== Myxococcus xanthus SCP domain-containing protein (MXAN_5965) [Q1CZS3] ==

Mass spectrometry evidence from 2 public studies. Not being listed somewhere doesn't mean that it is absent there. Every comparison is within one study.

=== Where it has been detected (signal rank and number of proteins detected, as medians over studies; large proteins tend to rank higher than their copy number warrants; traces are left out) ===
cultured cells: rank 2900 of 4300 (1 study)

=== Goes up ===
mitomycin C (5 h) vs untreated, in exponentially growing suspension cultures of Myxococcus xanthus DK1622 in CTT medium: 1.6× (n=4)
ddiA deletion vs wild type, in exponentially growing suspension cultures of Myxococcus xanthus DK1622 in CTT medium: 1.9× (n=4)